# Prdm16, Histone-lysine N-methyltransferase PRDM16, Mus musculus [A2A935]

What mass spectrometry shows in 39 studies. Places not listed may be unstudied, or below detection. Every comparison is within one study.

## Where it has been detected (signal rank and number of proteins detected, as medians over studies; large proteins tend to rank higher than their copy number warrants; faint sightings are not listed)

neocortex; no. 390 of 5100 (1 study)
cortical GFP-negative cells; no. 360 of 3200 (1 study)
adipose tissue; no. 590 of 6500 (1 study)
intestinal organoids; no. 650 of 5300 (2 studies, 110 to 1200)
Pfa1 embryonic fibroblasts; no. 610 of 2800 (1 study)
round spermatids; no. 1400 of 7000 (1 study)
spermatocytes; no. 1400 of 7000 (1 study)
cortical cultures; no. 580 of 1100 (1 study)
NIH-3T3 cells; no. 1200 of 4900 (3 studies, 390 to 2600)
proximal colon; no. 1400 of 5900 (1 study)
spermatogonia; no. 1500 of 7300 (1 study)
thymus; no. 1100 of 3500 (1 study)
embryonic cerebral cortex; no. 1500 of 6200 (2 studies, 840 to 2100)
cortex; no. 970 of 2500 (1 study)
astrocytes; no. 1600 of 6200 (1 study)
ileum; no. 1600 of 6100 (1 study)
distal colon; no. 1600 of 6000 (1 study)
circle of Willis; no. 1300 of 4000 (1 study)
AML12 cells; no. 1400 of 3700 (1 study)
lung tumor; no. 2100 of 4400 (1 study)
late 1-cell embryo; no. 2300 of 5200 (2 studies, 2200 to 2400)
embryo head; no. 2900 of 7400 (1 study)
jejunum; no. 2900 of 6700 (2 studies, 420 to 5300)
late 2-cell embryo; no. 2900 of 5200 (2 studies, 2600 to 3200)
kidney; no. 4200 of 7000 (2 studies, 3600 to 4800)
fibroblasts; no. 4800 of 7900 (1 study)

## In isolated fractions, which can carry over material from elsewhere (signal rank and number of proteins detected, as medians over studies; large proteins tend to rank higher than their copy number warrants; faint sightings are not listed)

stem cells, chromatin; no. 820 of 4600 (1 study)

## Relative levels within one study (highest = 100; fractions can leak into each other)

thymus 100, spleen 86
fractions of neural stem cells: nucleus 100, whole 27, cytosol 7

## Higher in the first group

epiblast-like cells (48 h differentiation) vs naive embryonic stem cells, both wild type — epiblast-like cells differentiated for 48 h from mouse J1 embryonic stem cells vs naive mouse J1 embryonic stem cells cultured in 2i/LIF — 1.7-fold (n=3)
hymeglusin vs untreated control — mouse small intestinal organoids grown in culture — 1.9-fold (n=3)
ethanol vs untreated, in wild-type cells — mouse kidney medullary (KM) cells — quantified only in WT EtOH (n=3)
old (24 months) vs young (3 months) — whole lung of C57BL/6 mice — quantified only in old (n=4)
PolgA mtDNA mutator vs wild type, both sedentary — striatum of 30-week-old male mice — 1.4-fold (n=4)
high-fat diet vs control diet — subcutaneous white adipose tissue of adult male C57BL/6 mice — 1.9-fold (n=6)
high-fat diet in low responders vs control diet — subcutaneous white adipose tissue of adult male C57BL/6 mice — 1.7-fold (n=5)

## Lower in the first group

CHIR99021 only (PD0325901 withdrawn) for 1 day vs 2iL — mouse E14Tg2a embryonic stem cells — quantified only in 2iL control (n=3)
4 weeks vs 1 week of age — kidney of C57BL/6J mice — 3.4-fold (n=10)
homozygous R349P desmin knock-in vs wild type, type I fibers — laser-microdissected type I fibers of soleus and tibialis anterior muscle from mice — 1.8-fold (n=3)
Mov10l1 conditional knockout vs littermate control — testes of adult mice — 2.1-fold (n=5)

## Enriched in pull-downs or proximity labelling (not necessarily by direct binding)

BirA*-LSD1 pull-down vs BirA*-NLS, retinoic acid for 66 h — streptavidin pull-downs from mouse embryonic stem cells stably expressing BirA* fusion proteins — 2.1-fold (n=4)

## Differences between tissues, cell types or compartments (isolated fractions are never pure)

GFP-positive interneurons vs GFP-negative cells, both from sham mice — Mus musculus — 5.6-fold higher (n=6)
Lgr5-high cells vs Lgr5-low cells — Mus musculus — 1.6-fold lower (n=12)
nucleus vs whole cell input — mouse neural stem cells — 3.7-fold higher (n=4)
nucleus vs cytosol — mouse neural stem cells — 13-fold higher (n=4)
epithelial cell-enriched fraction vs whole jejunum tissue — Mus musculus — 1.9-fold lower (n=9)